Central carbon metabolites in human 786-O renal carcinoma cells

786-O is a human clear cell renal carcinoma line that lacks functional VHL and so constitutively stabilises HIF-2α, a state that favours glycolysis. The cells were grown in RPMI 1640 with serum and glutamine, quenched in cold methanol, and extracted. A small targeted panel of glycolytic and TCA-cycle organic acids and amino acids was then measured by GC-MS after methoximation and silylation.

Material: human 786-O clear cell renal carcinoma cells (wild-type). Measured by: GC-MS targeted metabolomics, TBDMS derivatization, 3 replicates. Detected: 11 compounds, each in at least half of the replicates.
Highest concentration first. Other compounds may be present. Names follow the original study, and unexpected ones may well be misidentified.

Rank	Metabolite
1	Lactic acid
2	Glutamic acid
3	Malic acid
4	Aspartic acid
5	Citric acid
6	Succinic acid
7	Fumaric acid
8	2-Hydroxyglutaric acid
9	2-Oxoglutaric acid
10	Isocitric acid
11	cis-Aconitic acid

Lactate and glutamate far exceed every other metabolite in this panel, consistent with high glycolytic flux and abundant glutamine in the medium. TCA intermediates such as isocitrate, cis-aconitate and 2-oxoglutarate are the least abundant.